**OMTF3 (S-adenosyl-L-methionine-dependent methyltransferases superfamily protein), Arabidopsis thaliana**

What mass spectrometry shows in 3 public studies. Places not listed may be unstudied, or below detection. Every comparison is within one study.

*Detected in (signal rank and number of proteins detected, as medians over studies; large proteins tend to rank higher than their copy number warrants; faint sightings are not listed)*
  seed | no. 3400 of 7800 (1 study)

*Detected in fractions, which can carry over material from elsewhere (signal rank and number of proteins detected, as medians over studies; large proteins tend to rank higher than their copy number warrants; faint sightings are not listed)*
  cell suspension culture, soluble fraction | no. 1700 of 6000 (1 study)

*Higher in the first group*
  seeds of Arabidopsis thaliana accession Cvi-0; imbibed (48 h) vs after-ripened seeds, monosomal fraction: 2.9× (n=3)